## Rabenosyn-5 (rbsn) in Danio rerio [A0A8N7T814]

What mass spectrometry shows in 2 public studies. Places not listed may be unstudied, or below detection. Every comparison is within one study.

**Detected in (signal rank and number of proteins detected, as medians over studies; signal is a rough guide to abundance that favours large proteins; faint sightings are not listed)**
* ventricle; no. 3500 of 5000 (1 study)

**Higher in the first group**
* day 28 (late stationary phase) vs day 4 (early exponential phase) [zebrafish PAC2 embryonic cell line cultured cells]: 1.6-fold (n=3)
* day 18 (early stationary phase) vs day 7 (mid-exponential phase) [zebrafish PAC2 embryonic cell line cultured cells]: 1.7-fold (n=3)